# GSTU6 – Probable glutathione S-transferase GSTU6 in Oryza sativa

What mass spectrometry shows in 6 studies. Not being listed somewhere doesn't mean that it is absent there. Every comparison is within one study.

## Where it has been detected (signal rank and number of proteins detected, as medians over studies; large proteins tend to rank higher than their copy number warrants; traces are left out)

cultured cells [rank 700 of 1900 (1 study)]
seed [rank 1500 of 6000 (1 study)]
seedling [rank 1400 of 4200 (1 study)]
shoot (Oryza sativa with Rhizoctonia solani) [rank 1500 of 4300 (1 study)]
leaf (Oryza sativa with Magnaporthe oryzae) [rank 980 of 1600 (1 study)]
shoot [rank 1800 of 4300 (1 study)]

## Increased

Schizotetranychus oryzae infestation vs control — leaves of greenhouse-grown Oryza sativa cv. Nipponbare plants — 3.8× (n=3)

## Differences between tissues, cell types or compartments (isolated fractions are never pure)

seed vs leaf — Oryza sativa — 4.9× lower (n=3)